Sphingomyelin synthase-related protein 1 (Samd8), Rattus norvegicus

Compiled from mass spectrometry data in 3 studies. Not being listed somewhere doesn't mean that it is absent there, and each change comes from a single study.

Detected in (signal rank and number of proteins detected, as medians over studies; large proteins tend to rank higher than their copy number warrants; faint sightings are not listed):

frontal cortex [rank 4000 of 6700 (1 study)]
INS-1E cells [rank 6100 of 10000 (1 study)]

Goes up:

1 day of differentiation vs undifferentiated myoblasts [membrane-enriched fraction of rat L6 myoblast cell line differentiated into myotubes]: 1.4-fold (n=3)
3 days of differentiation vs undifferentiated myoblasts [membrane-enriched fraction of rat L6 myoblast cell line differentiated into myotubes]: 1.5-fold (n=3)

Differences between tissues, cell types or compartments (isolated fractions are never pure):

membrane fraction vs total lysate [Rattus norvegicus INS-1E cells]: 1.8-fold higher (n=3)